# Os05g0516800 (Os05g0516800 protein), Oryza sativa

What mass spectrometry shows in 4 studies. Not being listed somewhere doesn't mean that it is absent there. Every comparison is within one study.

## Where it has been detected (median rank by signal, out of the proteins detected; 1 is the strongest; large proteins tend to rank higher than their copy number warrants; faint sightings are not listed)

- shoot: rank 1400 of 4300 (1 study)
- shoot (Oryza sativa with Rhizoctonia solani): rank 1400 of 4300 (1 study)
- leaf: rank 2900 of 7000 (2 studies, 740 to 5000)

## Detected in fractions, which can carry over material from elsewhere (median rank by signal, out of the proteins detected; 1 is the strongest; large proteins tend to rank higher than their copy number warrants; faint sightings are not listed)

- shoot, extracellular vesicles: rank 490 of 3900 (1 study)
- leaf sheath, plasma membrane: rank 520 of 1900 (1 study)